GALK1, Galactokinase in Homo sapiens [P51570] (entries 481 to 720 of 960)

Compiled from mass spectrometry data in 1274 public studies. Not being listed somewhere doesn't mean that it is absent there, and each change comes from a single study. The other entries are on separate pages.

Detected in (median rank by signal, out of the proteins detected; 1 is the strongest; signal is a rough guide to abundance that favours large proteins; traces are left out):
* SK-MEL-2 cells | no. 2200 of 6600 (1 study)
* HPB-ALL cells | no. 1500 of 3200 (1 study)
* Huh7 cells (Homo sapiens with MERS coronavirus) | no. 2200 of 6900 (1 study)
* SCC13 cells | no. 1800 of 4400 (1 study)
* colon goblet cells | no. 2200 of 6800 (1 study)
* synovial membrane | no. 2200 of 7000 (1 study)
* skin tumor | no. 2200 of 6500 (1 study)
* DLD-1 cells | no. 1800 of 4600 (7 studies, 1200 to 3600)
* T-REx-293 cells | no. 2300 of 7100 (2 studies, 2200 to 2300)
* left ventricle myocardium | no. 1400 of 2700 (2 studies, 960 to 1900)
* cerebellum | no. 1600 of 3700 (5 studies, 1300 to 2300)
* monocyte-derived dendritic cells | no. 1200 of 2100 (1 study)
* HFFF2 cells (Homo sapiens with Human betaherpesvirus 5) | no. 2200 of 6800 (1 study)
* HT-1080 cells | no. 2200 of 6600 (4 studies, 1300 to 3200)
* SD-1 cells | no. 2000 of 5700 (1 study)
* CD3+ T cells | no. 1500 of 3100 (1 study)
* bone marrow stromal stem cells | no. 1600 of 3700 (1 study)
* ACHN cells | no. 1600 of 3400 (1 study)
* Calu-3 cells | no. 2300 of 7400 (2 studies, 2000 to 2600)
* cervical squamous cell carcinoma cells | no. 2200 of 6300 (1 study)
* patient-derived tumoroids | no. 2200 of 6600 (1 study)
* pancreatic tumor stroma | no. 1200 of 1900 (1 study)
* GSC456 glioblastoma stem cells | no. 2300 of 7000 (1 study)
* A549-ACE2 cells (Homo sapiens with Severe acute respiratory syndrome coronavirus 2) | no. 2100 of 5700 (3 studies, 1400 to 2500)
* ERα-CALUX cells | no. 1900 of 4700 (1 study)
* OE33 cells | no. 2000 of 5500 (1 study)
* heart | no. 1800 of 4200 (3 studies, 1100 to 2200)
* ocular surface | no. 1100 of 1600 (1 study)
* HFFF2 cells | no. 2200 of 6700 (1 study)
* TT cells | no. 2500 of 8100 (1 study)
* hepatic progenitor cells | no. 1600 of 3400 (1 study)
* heart left ventricle | no. 2000 of 5500 (3 studies, 1800 to 3300)
* 293T cells (Homo sapiens with Severe acute respiratory syndrome coronavirus 2) | no. 2400 of 7600 (1 study)
* hippocampus | no. 1800 of 4200 (3 studies, 1000 to 1900)
* HFFF-TERT fibroblasts (Homo sapiens with Human betaherpesvirus 5) | no. 2300 of 7000 (2 studies, 2100 to 2500)
* subcutaneous adipose tissue | no. 1900 of 4800 (2 studies, 1900 to 2000)
* MOLT-4 cells | no. 2100 of 5600 (2 studies, 2000 to 2200)
* kidney tubular epithelial cells | no. 2700 of 9200 (1 study)
* skeletal muscle myotubes | no. 1600 of 3400 (2 studies, 1600 to 1700)
* KARPAS-45 cells | no. 1600 of 3400 (1 study)
* fibroblasts (Homo sapiens with human cytomegalovirus) | no. 2300 of 6600 (1 study)
* induced pluripotent stem cells | no. 2500 of 7700 (14 studies, middle half 2100 to 3000)
* colorectal tumor | no. 1800 of 4000 (5 studies, 1100 to 2100)
* Flp-In 293 cells | no. 2500 of 7700 (1 study)
* EBC-1 cells | no. 2000 of 5000 (2 studies, 1800 to 2200)
* A549-ACE2 cells | no. 2100 of 5700 (3 studies, 1500 to 2600)
* DKFZ-BT40 cells | no. 2100 of 5600 (1 study)
* bladder cancer cell lines | no. 2000 of 4900 (1 study)
* olfactory bulb | no. 1600 of 3000 (2 studies, 1300 to 1900)
* pancreatic cancer cells | no. 2300 of 6300 (3 studies, 600 to 2600)
* left ventricle | no. 2000 of 5000 (5 studies, 1500 to 2700)
* Caki-2 cells | no. 1600 of 3300 (1 study)
* PANC-1 and stellate cell co-culture | no. 1400 of 2200 (1 study)
* A375 cells | no. 2200 of 6000 (12 studies, middle half 1500 to 2500)
* intrahepatic cholangiocarcinoma cell lines | no. 1500 of 2700 (1 study)
* CaOV3 cells | no. 2000 of 5000 (1 study)
* glioma stem cells | no. 2700 of 8500 (2 studies)
* LN-18 cells | no. 1400 of 2300 (1 study)
* NCI-H1650 cells | no. 1700 of 3300 (1 study)
* Hs 578T cells | no. 2200 of 5600 (2 studies, 1700 to 2700)
* 1BR3-hTERT cells | no. 2500 of 7400 (1 study)
* Panc 10.05 cells | no. 2100 of 5500 (1 study)
* mammary xenograft tumor (Homo sapiens with Mus musculus) | no. 2600 of 8100 (1 study)
* KM12SM cells | no. 2400 of 6700 (1 study)
* A549-ACE2 cells (Homo sapiens with Severe acute respiratory syndrome-related coronavirus) | no. 2200 of 5700 (1 study)
* RKO cells | no. 2300 of 5900 (7 studies, 1500 to 3000)
* H4 neuroglioma cells | no. 1700 of 3500 (1 study)
* cardiac organoids | no. 2100 of 5200 (2 studies, 1400 to 2800)
* pancreatic neuroendocrine neoplasm | no. 2500 of 7000 (1 study)
* stratum corneum | no. 1800 of 3500 (1 study)
* low-density neutrophils | no. 1700 of 3200 (1 study)
* head and neck squamous cell carcinoma tumor | no. 2800 of 9200 (1 study)
* SUP-T1 cells | no. 1500 of 2700 (2 studies, 1400 to 1700)
* Caki-1 cells | no. 1600 of 2800 (2 studies, 1400 to 1800)
* urinary bladder | no. 2000 of 4600 (1 study)
* iPSC-derived dopaminergic neurons | no. 2800 of 8800 (1 study)
* Huh7 xenograft tumor (Homo sapiens with Mus musculus) | no. 2000 of 4400 (1 study)
* low-grade serous ovarian cancer cells | no. 1700 of 3400 (1 study)
* HFF-1 cells (Homo sapiens with Monkeypox virus) | no. 1600 of 3000 (1 study)
* substantia nigra | no. 2100 of 5000 (2 studies, 1700 to 2500)
* KM12L4a cells | no. 2300 of 5600 (1 study)
* cancer cell lines | no. 2500 of 6900 (2 studies, 2200 to 2800)
* PNT1A cells | no. 2200 of 5300 (1 study)
* patient-derived glioblastoma cells | no. 1900 of 4100 (1 study)
* BE(2)-C cells | no. 2200 of 5400 (2 studies, 1700 to 2700)
* A673 cells | no. 2300 of 5900 (2 studies, 1800 to 2800)
* naive pluripotent stem cells | no. 2000 of 4300 (1 study)
* giant cell tumor of bone cells | no. 2500 of 7000 (1 study)
* GP2d cells | no. 2400 of 6200 (1 study)
* EGI-1 cells | no. 2300 of 5800 (1 study)
* MEL202 R625G-DEG cells | no. 2700 of 7900 (1 study)
* cardiac microtissue | no. 1700 of 3300 (1 study)
* HSB-2 cells | no. 1800 of 3300 (1 study)
* paraganglioma | no. 1800 of 3500 (1 study)
* iPSC-derived cardioids | no. 2100 of 4600 (1 study)
* H1792 cells | no. 1600 of 2900 (1 study)
* mesangial cells | no. 2500 of 6800 (1 study)
* granulosa cells | no. 2100 of 4600 (2 studies, 2000 to 2100)
* SCC61 cells | no. 1800 of 3300 (1 study)
* cerebral cortex | no. 2300 of 5500 (4 studies, 1500 to 2700)
* A375R cells | no. 2300 of 5600 (1 study)
* tumor pericytes | no. 2300 of 5600 (1 study)
* Panc-1 cells | no. 2500 of 6600 (5 studies, 1500 to 3200)
* regulatory T cells | no. 1700 of 3100 (1 study)
* brainstem organoids | no. 1700 of 3000 (1 study)
* BT-20 cells | no. 2400 of 6000 (2 studies, 1500 to 3200)
* UT-7 cells | no. 2400 of 5900 (1 study)
* colon mucosa | no. 1900 of 3700 (4 studies, 1200 to 2600)
* trophoblast stem cells | no. 2200 of 5200 (2 studies, 1500 to 3000)
* Flp-In T-REx 293 cells | no. 2800 of 8300 (1 study)
* pancreatic duct-like organoids | no. 2200 of 5200 (2 studies, 2100 to 2300)
* right atrial appendage | no. 1900 of 3900 (1 study)
* HFFF-TERT fibroblasts | no. 2600 of 6900 (2 studies, 2400 to 2800)
* nasal epithelium ALI culture | no. 2000 of 4300 (1 study)
* HK-2 cells | no. 2100 of 4600 (2 studies, 960 to 3300)
* nasal epithelium ALI culture (Homo sapiens with Severe acute respiratory syndrome coronavirus 2) | no. 2000 of 4300 (1 study)
* SW620 cells | no. 2500 of 6700 (4 studies, 2100 to 2600)
* pancreatic tumor epithelium | no. 1800 of 3200 (1 study)
* 3D bone model | no. 1800 of 3300 (1 study)
* H226 cells | no. 1800 of 3100 (1 study)
* iPS cells | no. 2100 of 4300 (3 studies, 1400 to 2200)
* 293T cells | no. 2300 of 5400 (2 studies, 2200 to 2400)
* conventional CD4+ T cells | no. 1700 of 3000 (1 study)
* HFF-1 cells (Homo sapiens with Human betaherpesvirus 5) | no. 2300 of 5100 (1 study)
* sonicate fluid | no. 1700 of 2700 (1 study)
* prefrontal cortex | no. 2900 of 8500 (1 study)
* SEM cells | no. 2900 of 8100 (1 study)
* ovarian clear cell carcinoma cells | no. 2500 of 6100 (1 study)
* iPSC-derived endothelial cells | no. 2600 of 6700 (1 study)
* renal proximal tubular epithelial cells (Homo sapiens with BK polyomavirus) | no. 2800 of 7500 (1 study)
* iPSC-derived cortical neurons | no. 2400 of 5500 (2 studies, 1800 to 3000)
* fibroblasts (Homo sapiens with Murine respirovirus) | no. 2800 of 7300 (1 study)
* occipital cortex | no. 2000 of 3800 (1 study)
* triple-negative breast cancer cells | no. 1500 of 2300 (1 study)
* PC-3 and PC-3M cells | no. 1700 of 2600 (1 study)
* UMRC-2 cells | no. 1600 of 2400 (1 study)
* RPE1 cells | no. 2200 of 4600 (3 studies, 1100 to 2400)
* bile duct | no. 2200 of 4600 (1 study)
* NCI-H929 cells | no. 3000 of 8500 (1 study)
* HFFF-TERT fibroblasts (Homo sapiens with Vaccinia virus) | no. 2800 of 6900 (2 studies, 2500 to 3000)
* soleus muscle | no. 2300 of 4700 (2 studies, 2200 to 2300)
* AGS cells | no. 2400 of 5300 (3 studies, 1800 to 2700)
* stem cell-derived islets | no. 2300 of 4700 (1 study)
* PEO1 cells | no. 2600 of 6300 (1 study)
* iPSC-derived neuronal cells | no. 2900 of 7600 (1 study)
* ES-2 cells | no. 2300 of 4800 (1 study)
* luminal progenitor cells | no. 2500 of 5800 (1 study)
* OV231 cells | no. 2800 of 7200 (1 study)
* HLE-B3 cells | no. 2300 of 4600 (1 study)
* brown adipocytes | no. 1800 of 3100 (1 study)
* HUVEC-CS cells | no. 2600 of 5900 (1 study)
* RD cells (Homo sapiens with Enterovirus A71) | no. 1700 of 2600 (1 study)
* LS174T cells | no. 2000 of 3500 (1 study)
* BJ fibroblasts | no. 1700 of 2500 (1 study)
* adrenal medulla | no. 1700 of 2400 (1 study)
* premotor cortex | no. 2000 of 3700 (1 study)
* NCH82 cells | no. 1700 of 2600 (1 study)
* iPSC-derived podocytes | no. 2000 of 3400 (1 study)
* SK-N-SH cells | no. 2000 of 3300 (1 study)
* SW48 cells | no. 2000 of 3400 (1 study)
* KCNR cells | no. 3200 of 8700 (1 study)
* B cells | no. 2400 of 4900 (2 studies, 1800 to 2900)
* diffuse intrinsic pontine glioma cells | no. 1700 of 2600 (1 study)
* D283 Med cells | no. 3300 of 9600 (1 study)
* fibroblastic foci | no. 1800 of 2700 (1 study)
* SK-N-BE(2)-C cells | no. 2400 of 4700 (1 study)
* renal proximal tubular epithelial cells | no. 3000 of 7500 (1 study)
* iPSC-derived astrocytes | no. 2800 of 6800 (4 studies, 1400 to 4300)
* osteosarcoma cells | no. 2900 of 7100 (1 study)
* HFFF-TERT fibroblasts (Homo sapiens with human cytomegalovirus) | no. 2600 of 5800 (1 study)
* epithelium overlying fibroblastic foci | no. 1700 of 2500 (1 study)
* HaCaT cells | no. 3200 of 8400 (3 studies, 2000 to 3900)
* hepatocyte-like cells | no. 2000 of 3300 (1 study)
* astrocytes | no. 2000 of 3200 (2 studies, 1200 to 2700)
* HPAF-II cells | no. 2500 of 4900 (1 study)
* MCF10A cells | no. 3000 of 7200 (5 studies, 1200 to 3600)
* craniopharyngioma | no. 2600 of 5300 (1 study)
* neural progenitor cells | no. 2900 of 6500 (2 studies, 1200 to 4600)
* ChiPS4 cells | no. 2200 of 3900 (1 study)
* induced neurons | no. 3100 of 7600 (3 studies, 1100 to 3600)
* JHOC-5 cells | no. 3000 of 6900 (2 studies, 1800 to 4100)
* limbal epithelial stem cells | no. 2300 of 4100 (1 study)
* iPSC-derived cardiomyocyte differentiation culture | no. 2400 of 4400 (1 study)
* HPNE cells | no. 2600 of 4900 (1 study)
* adipocytes | no. 2200 of 3700 (2 studies, 2100 to 2400)
* NCI-H23 cells | no. 2700 of 5400 (2 studies, 820 to 4600)
* valve interstitial cells | no. 3200 of 7600 (1 study)
* frontal lobe | no. 2000 of 3000 (1 study)
* embryoid bodies | no. 3100 of 7200 (1 study)
* SK-N-SH cells (Homo sapiens with West Nile virus) | no. 2100 of 3200 (1 study)
* SK-N-BE(2) cells (Homo sapiens with Human alphaherpesvirus 3) | no. 2800 of 5600 (1 study)
* pluripotent stem cell-derived neurons | no. 2400 of 4100 (1 study)
* NCI-H292 cells | no. 2900 of 6000 (1 study)
* BeWo b30 cells | no. 2400 of 4000 (1 study)
* colorectal cancer organoids | no. 3000 of 6300 (2 studies, 2100 to 3900)
* embryonic stem cells | no. 3200 of 7200 (5 studies, 1700 to 4800)
* LM2 cells | no. 3300 of 7400 (1 study)
* VCaP cells | no. 3200 of 7100 (1 study)
* T2 cells | no. 2600 of 4700 (1 study)
* hepatic stellate cells | no. 3100 of 6400 (1 study)
* SQ20B cells | no. 2200 of 3200 (1 study)
* stem cell-derived cerebral organoids | no. 2900 of 5600 (1 study)
* gastric cancer cell lines | no. 3400 of 7500 (1 study)
* LNCaP AI cells | no. 3200 of 6700 (1 study)
* frontal cortex | no. 2400 of 3700 (3 studies, 1200 to 3500)
* parietal cortex | no. 2400 of 3700 (1 study)
* hippocampal graft (Homo sapiens with Mus musculus) | no. 3500 of 7600 (1 study)
* temporal artery | no. 2600 of 4200 (1 study)
* Purkinje cells | no. 2300 of 3400 (1 study)
* dentate gyrus | no. 2800 of 4900 (1 study)
* fibroblasts (Homo sapiens with Human betaherpesvirus 5) | no. 3300 of 6900 (1 study)
* tumor-associated macrophages | no. 2700 of 4700 (2 studies, 1700 to 3700)
* HCT-15 cells | no. 3100 of 5900 (2 studies, 2800 to 3400)
* MAST109 cells | no. 3800 of 8700 (1 study)
* neuroblastoma cells | no. 2500 of 3800 (1 study)
* TIG-3 cells | no. 3400 of 6700 (1 study)
* MDA-MB-231-LM2 cells | no. 3100 of 5600 (1 study)
* iPSC-derived neural cells | no. 3800 of 8300 (1 study)
* NT2-D1 cells | no. 2900 of 4800 (1 study)
* JJN-3 cells | no. 4000 of 8400 (1 study)
* occipital artery | no. 2800 of 4200 (1 study)
* NCI-H1568 cells | no. 3700 of 7200 (1 study)
* OKF6/TERT1 cells | no. 2800 of 4100 (1 study)
* pluripotent stem cells | no. 3300 of 5600 (1 study)
* DAOY cells | no. 3500 of 5900 (2 studies, 3300 to 3700)
* low-grade serous ovarian carcinoma cell lines | no. 3400 of 5500 (1 study)
* K029A cells | no. 3800 of 6600 (1 study)
* SNU-C5 cells (Homo sapiens with Escherichia coli) | no. 4400 of 9100 (1 study)
* SCaBER cells | no. 3400 of 5400 (1 study)
* SNU-C5 cells | no. 4300 of 8000 (1 study)
* KM12 cells | no. 4000 of 6700 (1 study)
* HaCaT cells (Homo sapiens with Human alphaherpesvirus 1) | no. 3800 of 5800 (1 study)
* KYSE-270 cells | no. 4500 of 8300 (1 study)
* cultured breast cell line | no. 4100 of 6900 (1 study)
* astrocytes (Homo sapiens with Severe acute respiratory syndrome coronavirus 2) | no. 3800 of 5600 (1 study)
* proximal tubular epithelial cells | no. 4100 of 6400 (1 study)
* urothelial cells | no. 4600 of 7500 (1 study)
* urothelial cells (Homo sapiens with BK polyomavirus) | no. 4700 of 7500 (1 study)
* SU.86.86 cells | no. 4900 of 7900 (1 study)
* iPSC-derived midbrain progenitor cells | no. 4500 of 6700 (1 study)